**PRKAR2B (Protein kinase cAMP-dependent type II regulatory subunit beta) in Canis lupus**

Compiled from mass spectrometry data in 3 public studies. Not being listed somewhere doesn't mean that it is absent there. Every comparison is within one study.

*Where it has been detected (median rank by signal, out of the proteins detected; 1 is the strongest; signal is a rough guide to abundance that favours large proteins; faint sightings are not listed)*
* mammary tumor  no. 1400 of 2000 (1 study)
* endothelial colony-forming cells  no. 4900 of 7200 (1 study)

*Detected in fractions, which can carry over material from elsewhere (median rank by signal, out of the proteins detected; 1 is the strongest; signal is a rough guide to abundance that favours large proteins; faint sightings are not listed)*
* distal colon, mucus  no. 1100 of 3600 (1 study)